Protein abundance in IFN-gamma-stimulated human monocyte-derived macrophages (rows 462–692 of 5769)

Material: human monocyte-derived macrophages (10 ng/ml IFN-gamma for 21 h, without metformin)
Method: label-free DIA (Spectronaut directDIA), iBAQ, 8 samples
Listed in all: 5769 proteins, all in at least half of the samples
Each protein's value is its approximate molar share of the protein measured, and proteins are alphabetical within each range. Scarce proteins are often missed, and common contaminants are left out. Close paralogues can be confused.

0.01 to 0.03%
Aconitate hydratase, mitochondrial (ACO2)
Adenosylhomocysteinase (AHCY)
4-trimethylaminobutyraldehyde dehydrogenase (ALDH9A1)
Annexin A7 (ANXA7)
AP-2 complex subunit beta (AP2B1)
AP-2 complex subunit mu (AP2M1)
AP-2 complex subunit sigma (AP2S1)
Adipocyte plasma membrane-associated protein (APMAP)
DNA dC->dU-editing enzyme APOBEC-3A (APOBEC3A)
Apolipoprotein L2 (APOL2)
Adenine phosphoribosyltransferase (APRT)
Coatomer subunit delta (ARCN1)
ADP-ribosylation factor 4 (ARF4)
ADP-ribosylation factor 6 (ARF6)
ADP-ribosylation factor-like protein 8A (ARL8A)
ADP-ribosylation factor-like protein 8B (ARL8B)
Ubiquitin-like-conjugating enzyme ATG3 (ATG3)
ATP synthase F(1) complex subunit gamma, mitochondrial (ATP5F1C)
ATP synthase F(1) complex subunit delta, mitochondrial (ATP5F1D)
ATP synthase F(0) complex subunit g, mitochondrial (ATP5MG)
ATP synthase F(0) complex subunit k, mitochondrial (ATP5MK)
ATP synthase peripheral stalk subunit b, mitochondrial (ATP5PB)
ATP synthase peripheral stalk subunit d, mitochondrial (ATP5PD)
V-type proton ATPase subunit d 1 (ATP6V0D1)
Barrier-to-autointegration factor (BANF1)
Basigin (BSG)
Calumenin (CALU)
Calpain-1 catalytic subunit (CAPN1)
Calpain small subunit 1 (CAPNS1)
Caspase-1 (CASP1)
Carbonyl reductase [NADPH] 1 (CBR1)
Chromobox protein homolog 3 (CBX3)
T-complex protein 1 subunit delta (CCT4)
T-complex protein 1 subunit epsilon (CCT5)
T-complex protein 1 subunit zeta (CCT6A)
T-complex protein 1 subunit eta (CCT7)
HLA class II histocompatibility antigen gamma chain (CD74)
Hsp90 co-chaperone Cdc37 (CDC37)
Protein CDV3 homolog (CDV3)
Chloride intracellular channel protein 4 (CLIC4)
Procollagen galactosyltransferase 1 (COLGALT1)
Coatomer subunit beta' (COPB2)
Coatomer subunit zeta-1 (COPZ1)
Coronin-7 (CORO7)
Cytochrome c oxidase subunit 6B1 (COX6B1)
Probable serine carboxypeptidase CPVL (CPVL)
Lysosomal protective protein (CTSA)
Pro-cathepsin H (CTSH)
C-X-C motif chemokine 10 (CXCL10)
NADH-cytochrome b5 reductase 3 (CYB5R3)
NADPH oxidase 2 (CYBB)
CYFIP-related Rac1 interactor A (CYRIA)
Aspartate--tRNA ligase, cytoplasmic (DARS1)
Dynactin subunit 2 (DCTN2)
D-dopachrome decarboxylase (DDT)
ATP-dependent RNA helicase DDX3X (DDX3X)
Probable ATP-dependent RNA helicase DDX5 (DDX5)
2,4-dienoyl-CoA reductase [(3E)-enoyl-CoA-producing], mitochondrial (DECR1)
5-hydroxymethyl-dUMP N-hydrolase (DNPH1)
Destrin (DSTN)
Dynein light chain roadblock-type 1 (DYNLRB1)
Delta(3,5)-Delta(2,4)-dienoyl-CoA isomerase, mitochondrial (ECH1)
Enoyl-CoA hydratase, mitochondrial (ECHS1)
Eukaryotic translation initiation factor 2 subunit 1 (EIF2S1)
Eukaryotic translation initiation factor 4H (EIF4H)
Band 4.1-like protein 3 (EPB41L3)
S-formylglutathione hydrolase (ESD)
Electron transfer flavoprotein subunit alpha, mitochondrial (ETFA)
Electron transfer flavoprotein subunit beta (ETFB)
IgG receptor FcRn large subunit p51 (FCGRT)
Peptidyl-prolyl cis-trans isomerase FKBP2 (FKBP2)
Fascin (FSCN1)
RNA-binding protein FUS (FUS)
Lysosomal alpha-glucosidase (GAA)
Galactose mutarotase (GALM)
Guanylate-binding protein 3 (GBP3)
Guanylate-binding protein 4 (GBP4)
Beta-galactosidase (GLB1)
Golgi-associated plant pathogenesis-related protein 1 (GLIPR2)
Glutamine synthetase (GLUL)
Ganglioside GM2 activator (GM2A)
Guanine nucleotide-binding protein G(I)/G(S)/G(O) subunit gamma-10 (GNG10)
Transmembrane glycoprotein NMB (GPNMB)
Progranulin (GRN)
Glutathione reductase, mitochondrial (GSR)
Glutathione S-transferase kappa 1 (GSTK1)
Glycogenin-1 (GYG1)
Histone H1.10 (H1-10)
Histone H1.3 (H1-3)
Tyrosine-protein kinase HCK (HCK)
Heme-binding protein 1 (HEBP1)
Adenosine 5'-monophosphoramidase HINT1 (HINT1)
Hexokinase-3 (HK3)
HLA class II histocompatibility antigen, DP alpha 1 chain (HLA-DPA1)
Signal peptide peptidase (HM13)
Heterogeneous nuclear ribonucleoprotein D-like (HNRNPDL)
Very-long-chain 3-oxoacyl-CoA reductase (HSD17B12)
Interferon-induced transmembrane protein 1 (IFITM1)
L-amino-acid oxidase (IL4I1)
Interleukin enhancer-binding factor 2 (ILF2)
Ubiquitin-like protein ISG15 (ISG15)
Integrin alpha-X (ITGAX)
Kynureninase (KYNU)
Serine beta-lactamase-like protein LACTB, mitochondrial (LACTB)
Ragulator complex protein LAMTOR1 (LAMTOR1)
Ragulator complex protein LAMTOR2 (LAMTOR2)
Ragulator complex protein LAMTOR3 (LAMTOR3)
Ragulator complex protein LAMTOR5 (LAMTOR5)
Vesicular integral-membrane protein VIP36 (LMAN2)
Leupaxin (LPXN)
U6 snRNA-associated Sm-like protein LSm3 (LSM3)
Leukotriene A-4 hydrolase (LTA4H)
Cation-dependent mannose-6-phosphate receptor (M6PR)
Mesencephalic astrocyte-derived neurotrophic factor (MANF)
Mitogen-activated protein kinase 1 (MAPK1)
Microsomal glutathione S-transferase 1 (MGST1)
Microsomal glutathione S-transferase 2 (MGST2)
Glutathione S-transferase 3, mitochondrial (MGST3)
Metallothionein-2 (MT2A)
Unconventional myosin-Ig (MYO1G)
N-acetylneuraminate-9-phosphate synthase (NANS)
Nucleosome assembly protein 1-like 4 (NAP1L4)
Neutrophil cytosol factor 4 (NCF4)
Ubiquitin-like protein NEDD8 (NEDD8)
Ubiquitin thioesterase OTUB1 (OTUB1)
Proliferation-associated protein 2G4 (PA2G4)
Platelet-activating factor acetylhydrolase IB subunit beta (PAFAH1B1)
Platelet-activating factor acetylhydrolase IB subunit alpha2 (PAFAH1B2)
Protein-L-isoaspartate(D-aspartate) O-methyltransferase (PCMT1)
Programmed cell death 6-interacting protein (PDCD6IP)
Pyridoxal kinase (PDXK)
Xaa-Pro dipeptidase (PEPD)
Prohibitin-2 (PHB2)
Perilipin-3 (PLIN3)
Proteolipid protein 2 (PLP2)
POTE ankyrin domain family member F (POTEF)
Phostensin (PPP1R18)
Serine/threonine-protein phosphatase 2A catalytic subunit beta isoform (PPP2CB)
Serine/threonine-protein phosphatase 2A 65 kDa regulatory subunit A alpha isoform (PPP2R1A)
Peroxiredoxin-4 (PRDX4)
Proteasome subunit beta type-1 (PSMB1)
Proteasome subunit beta type-2 (PSMB2)
Proteasome subunit beta type-3 (PSMB3)
Proteasome subunit beta type-4 (PSMB4)
Proteasome subunit beta type-8 (PSMB8)
Proteasome subunit beta type-9 (PSMB9)
26S proteasome regulatory subunit 8 (PSMC5)
26S proteasome regulatory subunit 10B (PSMC6)
Polypyrimidine tract-binding protein 1 (PTBP1)
Tyrosine-protein phosphatase non-receptor type 6 (PTPN6)
Receptor-type tyrosine-protein phosphatase C (PTPRC)
Apoptosis-associated speck-like protein containing a CARD (PYCARD)
Glycogen phosphorylase, liver form (PYGL)
Ras-related protein Rab-18 (RAB18)
Ras-related protein Rab-6A (RAB6A)
UV excision repair protein RAD23 homolog B (RAD23B)
Ras-related protein Ral-B (RALB)
RNA-binding protein Raly (RALY)
Ran-specific GTPase-activating protein (RANBP1)
Ras-related protein Rap-2c (RAP2C)
RNA-binding motif protein, X chromosome (RBMX)
Receptor expression-enhancing protein 5 (REEP5)
Aminopeptidase B (RNPEP)
Large ribosomal subunit protein uL13 (RPL13A)
Large ribosomal subunit protein eL28 (RPL28)
Large ribosomal subunit protein eL42 (RPL36A)
Large ribosomal subunit protein uL6 (RPL9)
Small ribosomal subunit protein eS10 (RPS10)
Small ribosomal subunit protein uS15 (RPS13)
Small ribosomal subunit protein uS19 (RPS15)
Small ribosomal subunit protein eS19 (RPS19)
Small ribosomal subunit protein uS5 (RPS2)
Small ribosomal subunit protein uS14 (RPS29)
S-adenosylmethionine-dependent nucleotide dehydratase RSAD2 (RSAD2)
Small COPII coat GTPase SAR1A (SAR1A)
Secretory carrier-associated membrane protein 2 (SCAMP2)
Signal peptidase complex catalytic subunit SEC11A (SEC11A)
Septin-2 (SEPTIN2)
Serpin B6 (SERPINB6)
Serpin B8 (SERPINB8)
Splicing factor, proline- and glutamine-rich (SFPQ)
Sideroflexin-3 (SFXN3)
Sphingosine-1-phosphate lyase 1 (SGPL1)
SLAM family member 7 (SLAMF7)
ADP/ATP translocase 3 (SLC25A6)
Amino acid transporter heavy chain SLC3A2 (SLC3A2)
Small nuclear ribonucleoprotein Sm D1 (SNRPD1)
Small nuclear ribonucleoprotein E (SNRPE)
Sorting nexin-6 (SNX6)
Sorcin (SRI)
Serine/arginine-rich splicing factor 6 (SRSF6)
Lupus La protein (SSB)
Translocon-associated protein subunit alpha (SSR1)
Syntaxin-12 (STX12)
Syntaxin-7 (STX7)
Syntaxin-binding protein 2 (STXBP2)
Sulfotransferase 1A1 (SULT1A1)
Heterogeneous nuclear ribonucleoprotein Q (SYNCRIP)
Antigen peptide transporter 1 (TAP1)
Thromboxane-A synthase (TBXAS1)
V-type proton ATPase 116 kDa subunit a 3 (TCIRG1)
T-complex protein 1 subunit alpha (TCP1)
Transferrin receptor protein 1 (TFRC)
Mitochondrial import inner membrane translocase subunit Tim13 (TIMM13)
Transmembrane emp24 domain-containing protein 10 (TMED10)
Transmembrane emp24 domain-containing protein 9 (TMED9)
Voltage-gated monoatomic cation channel TMEM109 (TMEM109)
Tropomodulin-3 (TMOD3)
Thioredoxin-related transmembrane protein 1 (TMX1)
Tumor necrosis factor alpha-induced protein 2 (TNFAIP2)
Target of Myb1 membrane trafficking protein (TOM1)
Transformer-2 protein homolog beta (TRA2B)
Translocator protein (TSPO)
Tubulin beta-6 chain (TUBB6)
Thioredoxin domain-containing protein 12 (TXNDC12)
Ubiquitin-conjugating enzyme E2 L3 (UBE2L3)
Ubiquitin-conjugating enzyme E2 variant 1 (UBE2V1)
Ubiquitin-fold modifier 1 (UFM1)
UTP--glucose-1-phosphate uridylyltransferase (UGP2)
Cytochrome b-c1 complex subunit 7 (UQCRB)
Cytochrome b-c1 complex subunit 1, mitochondrial (UQCRC1)
Cytochrome b-c1 complex subunit 2, mitochondrial (UQCRC2)
Cytochrome b-c1 complex subunit 6, mitochondrial (UQCRH)
Vesicle-associated membrane protein 2 (VAMP2)
Vesicle-associated membrane protein 8 (VAMP8)
Vesicle-associated membrane protein-associated protein A (VAPA)
Vacuolar protein sorting-associated protein 26A (VPS26A)
Vacuolar protein sorting-associated protein 35 (VPS35)
X-ray repair cross-complementing protein 6 (XRCC6)
Tyrosine-protein kinase Yes (YES1)
14-3-3 protein theta (YWHAQ)